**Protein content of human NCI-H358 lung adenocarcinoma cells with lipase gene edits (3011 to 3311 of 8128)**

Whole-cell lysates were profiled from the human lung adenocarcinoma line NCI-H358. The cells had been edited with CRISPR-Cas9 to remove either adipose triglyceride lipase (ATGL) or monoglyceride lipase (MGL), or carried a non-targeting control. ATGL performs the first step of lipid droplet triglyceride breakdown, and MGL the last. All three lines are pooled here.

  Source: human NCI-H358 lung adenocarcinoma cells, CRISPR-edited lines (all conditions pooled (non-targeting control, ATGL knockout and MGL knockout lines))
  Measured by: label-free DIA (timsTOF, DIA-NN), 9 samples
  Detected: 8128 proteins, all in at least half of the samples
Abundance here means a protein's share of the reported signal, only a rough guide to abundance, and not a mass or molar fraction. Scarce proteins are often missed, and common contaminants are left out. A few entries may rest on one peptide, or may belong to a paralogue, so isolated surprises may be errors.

GUSB: 47 ppm; DNTTIP2: 47 ppm; DLG1: 47 ppm; NRF1: 47 ppm; NT5C: 47 ppm; PPIE: 47 ppm; IVD: 46 ppm; MRI1: 46 ppm; ARPIN: 46 ppm; SCAMP2: 46 ppm; RNF25: 46 ppm; FMNL2: 46 ppm; FOXK1: 46 ppm; BCKDHB: 46 ppm; PLK1: 46 ppm; NRM: 46 ppm; EHBP1L1: 46 ppm; MRPL2: 46 ppm; LEO1: 46 ppm; TBC1D4: 46 ppm; RBPJ: 46 ppm; RNF126: 46 ppm; UBE2D1/UBE2D4: 46 ppm; BCR: 46 ppm; POGLUT3: 46 ppm; OVCA2: 46 ppm; CSRP2: 46 ppm.
ERLIN1: 46 ppm; PRIM1: 46 ppm; NBN: 46 ppm; FKBP8: 46 ppm; TANC2: 46 ppm; DOCK9: 46 ppm; NEDD4: 46 ppm; POLA2: 46 ppm; GPT2: 46 ppm; MBOAT2: 46 ppm; RABL3: 46 ppm; GFPT2: 46 ppm; WDR70: 46 ppm; GEMIN2: 45 ppm; NRBP1: 45 ppm; APOOL: 45 ppm; KDM3A: 45 ppm; MPST: 45 ppm; INPP4B: 45 ppm; CD81: 45 ppm; FBXL18: 45 ppm; SUGP1: 45 ppm; SREK1: 45 ppm; PDE6D: 45 ppm; MTOR: 45 ppm; RAB5B: 45 ppm; RRAS: 45 ppm.
TAF9: 45 ppm; ARFGEF1: 45 ppm; ATPAF1: 45 ppm; NSUN5: 45 ppm; PTGR2: 45 ppm; ZNHIT2: 45 ppm; UBE2R2: 45 ppm; NF1: 45 ppm; ACBD3: 45 ppm; COMMD8: 45 ppm; MTFP1: 45 ppm; RNASEH2C: 45 ppm; TDP2: 45 ppm; UTP3: 45 ppm; AURKB: 45 ppm; CRNKL1: 45 ppm; CRTAP: 45 ppm; DHODH: 45 ppm; EPS15: 45 ppm; EGLN1: 45 ppm; TRMT61A: 45 ppm; EPN1: 45 ppm; GATD1: 45 ppm; SPOUT1: 45 ppm; HCCS: 45 ppm; NUDT4: 45 ppm; EIF2D: 45 ppm.
DNAJC3: 45 ppm; STX8: 45 ppm; CCDC137: 45 ppm; POLR3F: 45 ppm; PCBD2: 45 ppm; RFK: 45 ppm; SPIN1: 45 ppm; POLR3C: 45 ppm; NUCB2: 45 ppm; PRCC: 45 ppm; PTGR1: 45 ppm; RNF113A: 44 ppm; SPAG7: 44 ppm; RNF7: 44 ppm; UFC1: 44 ppm; MRPS14: 44 ppm; ATP5MK: 44 ppm; VAMP7: 44 ppm; ZFAND6: 44 ppm; CYP51A1: 44 ppm; PKN2: 44 ppm; C12orf57: 44 ppm; FTH1: 44 ppm; ENO2: 44 ppm; TRAM1: 44 ppm; GOLM2: 44 ppm; CEMIP2: 44 ppm.
IRF3: 44 ppm; MED18: 44 ppm; PROM2: 44 ppm; ASCC2: 44 ppm; KIF23: 44 ppm; RIN1: 44 ppm; LPCAT4: 44 ppm; SLC35A2: 44 ppm; RPUSD3: 44 ppm; FGFBP1: 44 ppm; CNOT3: 44 ppm; DYNLT3: 44 ppm; CHEK1: 44 ppm; RAB32: 44 ppm; TOMM7: 44 ppm; RANBP9: 44 ppm; WDR81: 44 ppm; COPS7A: 44 ppm; CAPN7: 44 ppm; EIF4G3: 44 ppm; CEP76: 44 ppm; SEC24A: 44 ppm; YTHDC1: 44 ppm; PDHX: 44 ppm; PARD6B: 44 ppm; FAM136A: 44 ppm; MKRN2: 44 ppm.
HMGN5: 44 ppm; ADNP: 44 ppm; RAP1A: 44 ppm; HOOK1: 44 ppm; RIOX2: 44 ppm; ETHE1: 44 ppm; SMAP2: 44 ppm; TPMT: 44 ppm; RNF214: 44 ppm; SDF2L1: 43 ppm; POLR1F: 43 ppm; SMARCA2: 43 ppm; AMZ2: 43 ppm; IFRD2: 43 ppm; DIMT1: 43 ppm; NHLRC2: 43 ppm; ZFAND1: 43 ppm; GINS2: 43 ppm; PRDM10: 43 ppm; P4HA2: 43 ppm; PHACTR4: 43 ppm; RB1: 43 ppm; PPP2R5B: 43 ppm; LYRM4: 43 ppm; UBL5: 43 ppm; ZC3H4: 43 ppm; MAPKAPK3: 43 ppm.
MAGED1: 43 ppm; ALDH6A1: 43 ppm; TMX3: 43 ppm; LMAN2L: 43 ppm; RBX1: 43 ppm; NEDD4L: 43 ppm; INTS1: 43 ppm; PLRG1: 43 ppm; MRPS30: 43 ppm; WASHC2A: 43 ppm; FANCI: 43 ppm; FMR1: 43 ppm; DBR1: 43 ppm; BUB1B: 43 ppm; PPWD1: 43 ppm; RAI14: 43 ppm; MED25: 43 ppm; CHCHD6: 43 ppm; S100A14: 43 ppm; PKN1: 43 ppm; PNKP: 43 ppm; PSME3IP1: 43 ppm; HIP1R: 43 ppm; TRAFD1: 43 ppm; SMNDC1: 43 ppm; PBRM1: 43 ppm; LYPLAL1: 43 ppm.
MMS19: 43 ppm; MAPRE3: 43 ppm; TUBGCP4: 43 ppm; IFT25: 43 ppm; ARHGEF18: 43 ppm; PTPRA: 43 ppm; CAV2: 43 ppm; CMTR1: 43 ppm; CDC42EP1: 43 ppm; GSKIP: 43 ppm; MRPS5: 43 ppm; EMSY: 43 ppm; CASK: 43 ppm; ANKRD22: 42 ppm; NIP7: 42 ppm; TRIP12: 42 ppm; INTS3: 42 ppm; ESRP2: 42 ppm; CARM1: 42 ppm; VPS13C: 42 ppm; ATPAF2: 42 ppm; TELO2: 42 ppm; ATP5F1E/ATP5F1EP2: 42 ppm; NECAP1: 42 ppm; ANKHD1: 42 ppm; ZC3HC1: 42 ppm; HMGCL: 42 ppm.
MTMR1: 42 ppm; DNAJC11: 42 ppm; POLR3D: 42 ppm; HIF1A: 42 ppm; NUDT14: 42 ppm; CHAMP1: 42 ppm; BUD31: 42 ppm; WDR3: 42 ppm; MAP7D2: 42 ppm; EYA3: 42 ppm; MBD3: 42 ppm; TARS2: 42 ppm; PIGU: 42 ppm; OTULIN: 42 ppm; PICALM: 42 ppm; VPS51: 42 ppm; MME: 42 ppm; TERF2: 42 ppm; HAGH: 42 ppm; TOLLIP: 42 ppm; GBF1: 42 ppm; RPAP3: 42 ppm; TMEM126A: 42 ppm; PDPR: 42 ppm; SRXN1: 42 ppm; ARFGAP1: 42 ppm; YEATS2: 42 ppm.
ERAL1: 42 ppm; DNAJC17: 42 ppm; MAX: 42 ppm; SNRNP27: 42 ppm; ZNG1B: 42 ppm; TMX4: 42 ppm; SEC14L1: 42 ppm; COA6: 41 ppm; SBNO1: 41 ppm; AP1S3: 41 ppm; AFDN: 41 ppm; COG1: 41 ppm; USP47: 41 ppm; CTSA: 41 ppm; MUC1: 41 ppm; LARP7: 41 ppm; RAB23: 41 ppm; TRMT1L: 41 ppm; TRADD: 41 ppm; UXT: 41 ppm; CANT1: 41 ppm; CXADR: 41 ppm; ALG8: 41 ppm; JTB: 41 ppm; ACTR1B: 41 ppm; PIP4P1: 41 ppm; SRPRA: 41 ppm.
BCAR3: 41 ppm; SAMHD1: 41 ppm; CAMK2G: 41 ppm; MPDU1: 41 ppm; OAS3: 41 ppm; TBL2: 41 ppm; MRPS12: 41 ppm; PLEKHG3: 41 ppm; TOR1AIP2: 41 ppm; PPCDC: 41 ppm; STRN: 41 ppm; PURB: 41 ppm; GOLGA2: 41 ppm; HTATIP2: 41 ppm; NCK1: 41 ppm; ABHD16A: 41 ppm; MISP: 41 ppm; IGFBP2: 41 ppm; PVR: 41 ppm; PQBP1: 41 ppm; GTF3C2: 41 ppm; DDAH1: 41 ppm; GLG1: 41 ppm; STX5: 41 ppm; ISCA2: 41 ppm; TBPL1: 40 ppm; EIF4E2: 40 ppm.
SMPDL3B: 40 ppm; EPS8: 40 ppm; GNAI1: 40 ppm; NECTIN2: 40 ppm.